**Mus musculus Serine/arginine-rich splicing factor 2 (Srsf2) (entries 1 to 243 of 487)**

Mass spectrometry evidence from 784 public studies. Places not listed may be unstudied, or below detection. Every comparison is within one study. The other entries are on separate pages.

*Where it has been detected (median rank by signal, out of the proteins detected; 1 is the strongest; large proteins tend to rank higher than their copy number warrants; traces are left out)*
spinal cord macrophages; no. 94 of 8400 (1 study)
MEF cells; no. 98 of 5100 (1 study)
mast cells; no. 120 of 6600 (1 study)
forebrain excitatory neurons; no. 100 of 4700 (1 study)
marginal zone B cells; no. 100 of 4900 (1 study)
splenic marginal zone B cells; no. 110 of 4900 (1 study)
microglia; no. 120 of 5600 (10 studies, middle half 82 to 180)
activated CD4+ T cells; no. 120 of 4600 (2 studies, 79 to 160)
naive CD8+ T cells; no. 120 of 4700 (2 studies, 120 to 140)
BMA3.1A7 cells; no. 140 of 5500 (1 study)
muscle stem cells; no. 150 of 5900 (2 studies, 100 to 200)
pancreatic cancer cells; no. 170 of 7100 (1 study)
induced regulatory T cells; no. 120 of 3800 (1 study)
leukemia stem cells; no. 160 of 6100 (2 studies, 120 to 190)
embryonic cerebral cortex; no. 170 of 6200 (2 studies)
pelvis; no. 170 of 6100 (1 study)
Hoxb8 progenitor cells; no. 160 of 4800 (1 study)
neocortex; no. 160 of 5100 (1 study)
round spermatids; no. 180 of 6100 (2 studies, 93 to 270)
forearm bone; no. 180 of 6400 (1 study)
cortical GFP-negative cells; no. 150 of 3900 (2 studies, 140 to 150)
pancreatic epithelial cells; no. 170 of 5400 (1 study)
Hepa 1-6 cells; no. 180 of 6100 (2 studies, 94 to 280)
lung tumor-derived cells; no. 110 of 1800 (1 study)
natural killer cells; no. 180 of 4600 (2 studies, 170 to 190)
C2C12 cells; no. 220 of 6100 (2 studies, 210 to 230)
CGR8 cells; no. 220 of 6000 (1 study)
spleen B cells; no. 220 of 5900 (2 studies, 190 to 260)
spermatocytes; no. 240 of 7000 (1 study)
thymus; no. 260 of 7800 (3 studies, 150 to 1900)
B cells; no. 220 of 6000 (3 studies, 130 to 3900)
pre-B cells; no. 180 of 3000 (2 studies, 33 to 320)
dentate gyrus granule cell layer; no. 200 of 3700 (1 study)
blood myeloid cells; no. 260 of 6000 (1 study)
RAW264.7 cells; no. 240 of 4900 (5 studies, 140 to 670)
preMegE bone marrow progenitors; no. 230 of 4200 (1 study)
activated splenocytes; no. 260 of 5000 (1 study)
primary neurons; no. 360 of 9200 (1 study)
Neuro-2a cells; no. 270 of 5200 (4 studies, 230 to 350)
posterior presomitic mesoderm; no. 330 of 7400 (1 study)
cardiac outflow tract; no. 310 of 6200 (1 study)
naive CD4+ T cells; no. 230 of 3500 (4 studies, 120 to 760)
mammary tumor cells; no. 210 of 2800 (2 studies, 68 to 350)
Pfa1 cells; no. 260 of 4100 (1 study)
MH22a cells; no. 320 of 6300 (1 study)
Paneth cells; no. 270 of 4600 (1 study)
inhibitory forebrain neurons; no. 250 of 3800 (1 study)
CD8+ T cells; no. 330 of 6500 (15 studies, middle half 170 to 550)
Paneth cells (Mus musculus with Salmonella enterica); no. 290 of 4600 (1 study)
hematopoietic progenitor cells; no. 350 of 6600 (1 study)
cultured microglia; no. 360 of 7000 (1 study)
anterior presomitic mesoderm; no. 390 of 7500 (1 study)
BV-2 cells; no. 350 of 6000 (5 studies, 120 to 760)
rod photoreceptors; no. 150 of 1100 (1 study)
CD4+ T cells; no. 360 of 6100 (9 studies, middle half 270 to 470)
cone photoreceptors; no. 160 of 1100 (1 study)
tenocytes; no. 370 of 6200 (1 study)
lineage-negative bone marrow cells; no. 300 of 4000 (1 study)
intestine; no. 410 of 7600 (3 studies, 63 to 2100)
bone marrow; no. 240 of 2600 (5 studies, 190 to 1700)
J774A.1 cells; no. 270 of 3200 (2 studies, 160 to 380)
spleen T cells; no. 280 of 3300 (1 study)
AML12 cells; no. 310 of 4100 (3 studies, 210 to 440)
somites; no. 420 of 7500 (1 study)
C2C12 myotubes; no. 300 of 3700 (4 studies, 150 to 720)
cytotoxic T cells; no. 400 of 6600 (5 studies, 330 to 550)
γδT17 cells; no. 390 of 6100 (1 study)
Hoxb8-derived neutrophils; no. 320 of 3900 (1 study)
cortical cultures; no. 260 of 2700 (2 studies, 35 to 490)
hippocampal CA pyramidal cell layer; no. 310 of 3800 (1 study)
femur; no. 320 of 3700 (2 studies, 140 to 490)
tail tendon; no. 250 of 2300 (1 study)
Pfa1 embryonic fibroblasts; no. 230 of 1900 (1 study)
peritoneal macrophages; no. 440 of 6800 (1 study)
immortalized bone marrow-derived macrophages; no. 350 of 4400 (5 studies, 150 to 530)
testis; no. 420 of 5900 (7 studies, 160 to 740)
CLU177 cells; no. 350 of 4100 (1 study)
visceral adipose tissue; no. 440 of 6300 (2 studies, 140 to 740)
peritoneal mast cells; no. 380 of 4700 (1 study)
calvarial osteoblasts; no. 390 of 4800 (1 study)
primary myoblasts; no. 400 of 5000 (2 studies, 350 to 450)
ovary; no. 470 of 6900 (2 studies, 120 to 820)
cancer-associated fibroblasts; no. 420 of 5500 (1 study)
NIH-3T3 cells; no. 390 of 4600 (8 studies, middle half 290 to 480)
calvaria; no. 390 of 4600 (1 study)
activated T cells; no. 280 of 2300 (1 study)
jejunum; no. 430 of 5400 (3 studies, 360 to 2200)
preCFU-E bone marrow progenitors; no. 400 of 4400 (1 study)
subcutaneous adipose tissue; no. 470 of 6200 (2 studies, 260 to 680)
GT1-7 cells; no. 370 of 3700 (1 study)
head; no. 460 of 5800 (1 study)
paw skin; no. 510 of 6900 (2 studies, 460 to 570)
intestinal organoids; no. 420 of 4600 (3 studies, 410 to 670)
NSC-34 cells; no. 500 of 6300 (1 study)
skin; no. 320 of 2600 (4 studies, 180 to 1600)
small intestine epithelium; no. 410 of 4200 (2 studies, 340 to 470)
embryonic stem cells; no. 440 of 5000 (25 studies, middle half 210 to 560)
fetal liver HSPCs; no. 380 of 3800 (1 study)
blood progenitor cells; no. 570 of 8300 (1 study)
bone marrow pro/pre-B cells; no. 410 of 4200 (1 study)
bone marrow neutrophils; no. 390 of 3700 (4 studies, 320 to 480)
gastruloids; no. 450 of 5000 (1 study)
neuroblastoma tumor; no. 580 of 8200 (2 studies, 170 to 990)
retina; no. 390 of 3800 (14 studies, middle half 250 to 570)
hepatoma cells; no. 600 of 8600 (1 study)
embryonic fibroblasts; no. 450 of 4800 (26 studies, middle half 290 to 960)
distal colon; no. 510 of 6000 (1 study)
LM3 cells; no. 500 of 5800 (1 study)
dorsal root ganglion; no. 630 of 8800 (2 studies, 620 to 640)
brain endothelial cells; no. 440 of 4300 (5 studies, 270 to 2500)
T cells; no. 480 of 5100 (4 studies, 120 to 870)
neural retina; no. 530 of 6200 (2 studies, 110 to 950)
spleen; no. 530 of 6300 (12 studies, middle half 240 to 1300)
glomerular endothelial cells; no. 430 of 4000 (1 study)
neural stem cells; no. 410 of 3600 (4 studies, 160 to 860)
pluripotent stem cells; no. 600 of 7000 (1 study)
J774A.1 cells (Mus musculus with Mycobacterium smegmatis); no. 150 of 430 (1 study)
T-cell blasts; no. 460 of 4100 (1 study)
splenic red pulp macrophages; no. 580 of 6400 (1 study)
NCU10K cells; no. 440 of 3600 (1 study)
proximal colon; no. 560 of 5900 (1 study)
AML cells; no. 540 of 5600 (1 study)
cerebellum; no. 440 of 3600 (11 studies, middle half 340 to 850)
MPC3 cells; no. 370 of 2500 (1 study)
kidney medullary cells; no. 480 of 4200 (1 study)
prostate; no. 410 of 3100 (2 studies, 390 to 440)
C2C12 myoblasts; no. 310 of 1700 (1 study)
cortical thymic epithelial cells; no. 400 of 2900 (1 study)
MutuDC cells; no. 600 of 6400 (1 study)
IMG microglial cells; no. 660 of 7700 (2 studies, 630 to 690)
hepatocellular carcinoma tumor; no. 250 of 1100 (1 study)
kidney glomerulus; no. 710 of 8800 (1 study)
gonadal white adipocytes; no. 660 of 7600 (1 study)
pancreatic islets; no. 570 of 5700 (6 studies, 230 to 3700)
granulosa cells; no. 430 of 3200 (1 study)
lung endothelial cells; no. 240 of 900 (1 study)
skeletal muscle endothelial cells; no. 220 of 810 (1 study)
cortical neurons; no. 560 of 4900 (9 studies, middle half 350 to 940)
N9 microglia; no. 650 of 6300 (1 study)
small cell lung cancer cells; no. 620 of 5700 (1 study)
thoracic aorta; no. 730 of 7900 (1 study)
reprogrammed hepatocytes; no. 510 of 3800 (1 study)
peritoneal exudate cells; no. 580 of 4700 (1 study)
hematopoietic stem cells; no. 330 of 1500 (3 studies, 120 to 990)
spermatogonia; no. 660 of 5900 (2 studies, 280 to 1000)
lung tumor; no. 610 of 5000 (2 studies, 440 to 780)
hippocampal neurons; no. 740 of 7300 (2 studies, 460 to 1000)
mesangial cells; no. 520 of 3500 (1 study)
mIMCD-3 cells; no. 640 of 5100 (2 studies, 230 to 1100)
bone marrow-derived macrophages; no. 600 of 4300 (12 studies, middle half 490 to 1000)
macrophages; no. 680 of 5500 (2 studies, 630 to 730)
nucleus pulposus; no. 610 of 4300 (1 study)
3T3-L1 adipocytes; no. 510 of 3000 (1 study)
pancreas; no. 820 of 7400 (2 studies, 680 to 950)
blastocyst; no. 610 of 4200 (5 studies, 72 to 960)
Th17 cells; no. 640 of 4600 (2 studies, 230 to 1000)
morula; no. 550 of 3300 (3 studies, 460 to 1100)
bone marrow myeloid cells; no. 170 of 300 (1 study)
ileum (Mus musculus with Schistosoma mansoni); no. 320 of 1100 (1 study)
intestinal epithelial cells; no. 830 of 7300 (1 study)
subcutaneous white adipose tissue; no. 770 of 6100 (3 studies, 730 to 2800)
adipose tissue; no. 790 of 6500 (1 study)
blood basophils; no. 600 of 3700 (1 study)
lung adenocarcinoma cells; no. 740 of 5500 (1 study)
Hoxb8-FL cells; no. 510 of 2600 (1 study)
cortical cultures (Mus musculus with Human alphaherpesvirus 1); no. 640 of 4100 (1 study)
bone marrow-derived macrophages (Mus musculus with Mycobacterium avium); no. 460 of 2100 (1 study)
type II pneumocytes; no. 400 of 1600 (1 study)
LSK hematopoietic stem and progenitor cells; no. 400 of 1500 (1 study)
Y1 cells; no. 600 of 3400 (1 study)
colon crypt stem cells; no. 410 of 1600 (1 study)
bone marrow monocytes; no. 670 of 4100 (1 study)
Ba/F3 cells; no. 740 of 4900 (3 studies, 480 to 1300)
sciatic nerve; no. 840 of 6400 (5 studies, 680 to 1400)
cecal contents (microbial community with Mus musculus); no. 450 of 1800 (1 study)
neural progenitor cells; no. 510 of 2400 (3 studies, 250 to 710)
MC3T3 cells; no. 230 of 480 (1 study)
spinal cord; no. 610 of 3300 (5 studies, 530 to 1100)
bEnd.3 cells; no. 780 of 5300 (2 studies, 760 to 800)
kidney abscess (Mus musculus with Staphylococcus aureus); no. 490 of 2100 (1 study)
primary hepatocytes; no. 750 of 4900 (2 studies, 580 to 920)
back skin; no. 640 of 3600 (1 study)
lung; no. 790 of 5400 (20 studies, middle half 600 to 1400)
fibroblasts; no. 880 of 6400 (2 studies, 340 to 1400)
spinal cord stem cell cultures; no. 780 of 4900 (1 study)
glomerulus; no. 730 of 4100 (4 studies, 200 to 920)
preosteoclasts; no. 860 of 5600 (1 study)
pancreatic cancer organoids; no. 830 of 5100 (1 study)
spinal cord neural stem cells; no. 850 of 5400 (1 study)
cortical projection neurons; no. 440 of 1400 (1 study)
Hoxb8-derived macrophages; no. 840 of 5100 (2 studies, 690 to 990)
stomach; no. 1000 of 7700 (3 studies, 200 to 2100)
colon; no. 690 of 3400 (11 studies, middle half 360 to 1000)
embryo; no. 870 of 5400 (2 studies, 410 to 1300)
podocytes; no. 710 of 3500 (1 study)
skin fibroblasts; no. 890 of 5400 (1 study)
PMJ2-R cells; no. 240 of 370 (1 study)
immortalized macrophages; no. 720 of 3400 (2 studies, 640 to 800)
heart endothelial cells; no. 360 of 820 (1 study)
cortical astrocytes; no. 780 of 3900 (2 studies, 610 to 960)
sublingual gland; no. 780 of 3900 (1 study)
colon secretory progenitor cells; no. 430 of 1100 (1 study)
lymph node T cells; no. 1100 of 7000 (1 study)
ileum; no. 520 of 1600 (3 studies, 350 to 900)
kidney (Mus musculus with Mouse kidney parvovirus); no. 600 of 2100 (1 study)
splenic CD4+ T cells; no. 540 of 1700 (1 study)
frontal cortex; no. 860 of 4200 (3 studies, 820 to 1800)
CT26 cells; no. 610 of 2100 (1 study)
osteoclasts; no. 780 of 3400 (1 study)
cardiac endothelial cells; no. 620 of 2100 (1 study)
colon enterocytes; no. 520 of 1500 (1 study)
intestinal dendritic cells; no. 320 of 580 (1 study)
iKras PDAC cells; no. 1000 of 5100 (1 study)
colon absorptive progenitor cells; no. 570 of 1600 (1 study)
EpH4 cells; no. 610 of 1800 (1 study)
aorta; no. 910 of 4000 (4 studies, 650 to 1400)
Th2 cells; no. 1200 of 7200 (2 studies, 550 to 1900)
superior mesenteric artery; no. 720 of 2400 (1 study)
monocytic MDSCs; no. 640 of 1900 (1 study)
hippocampal graft (Homo sapiens with Mus musculus); no. 1300 of 7600 (1 study)
activated B cells; no. 1300 of 7800 (2 studies, 420 to 2200)
circle of Willis; no. 950 of 4000 (1 study)
kidney; no. 1100 of 5100 (23 studies, middle half 700 to 1300)
forepaw; no. 910 of 3500 (1 study)
dorsal root ganglion macrophages; no. 670 of 1900 (1 study)
nucleus accumbens; no. 1200 of 5400 (1 study)
brown adipose tissue; no. 1100 of 4500 (10 studies, middle half 910 to 1500)
alveolar macrophages; no. 1000 of 4000 (1 study)
left ventricle; no. 1100 of 4900 (4 studies, 880 to 1600)
suprachiasmatic nucleus; no. 620 of 1500 (1 study)
brainstem; no. 1200 of 5000 (2 studies, 580 to 1700)
oocytes; no. 990 of 3600 (4 studies, 310 to 1300)
colon tuft cells; no. 470 of 830 (1 study)
alveolar type 2 cells; no. 1000 of 3700 (1 study)
soleus muscle; no. 1200 of 4800 (5 studies, 710 to 2800)
aortic arch; no. 750 of 1900 (2 studies, 440 to 1100)
intestinal crypts; no. 1000 of 3800 (2 studies, 250 to 1800)
small intestine; no. 1300 of 6000 (2 studies, 1000 to 1600)
4-cell embryo; no. 1000 of 3600 (2 studies, 950 to 1100)
epididymal white adipose tissue; no. 1200 of 4800 (5 studies, 1000 to 2000)
8-cell embryo; no. 1100 of 3900 (2 studies, 1000 to 1100)
colonic mucus; no. 690 of 1500 (1 study)
kidney tubules; no. 1400 of 6100 (2 studies, 950 to 1800)